## Vitis vinifera VIT_07s0031g00920, Uncharacterized protein

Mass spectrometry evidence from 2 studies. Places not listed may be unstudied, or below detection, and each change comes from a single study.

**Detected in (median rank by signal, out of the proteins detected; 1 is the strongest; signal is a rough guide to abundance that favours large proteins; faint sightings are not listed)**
• berry mesocarp — no. 100 of 1400 (1 study)
• leaf (Vitis vinifera with Grapevine red blotch virus) — no. 250 of 3000 (1 study)
• leaf — no. 270 of 2900 (1 study)
• young leaf (Vitis vinifera with Grapevine red blotch virus) — no. 250 of 2400 (1 study)
• young leaf — no. 330 of 2400 (1 study)
• leaf petiole (Vitis vinifera with Grapevine red blotch virus) — no. 800 of 4000 (1 study)
• leaf petiole — no. 980 of 3900 (1 study)

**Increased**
• post-veraison vs veraison, in berry mesocarp of Niagara Rosada grapevine: 2.1-fold (n=3)

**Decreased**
• veraison vs pre-veraison, in berry mesocarp of Niagara Rosada grapevine: 16-fold (n=3)
• post-veraison vs pre-veraison, in berry mesocarp of Niagara Rosada grapevine: 6.7-fold (n=3)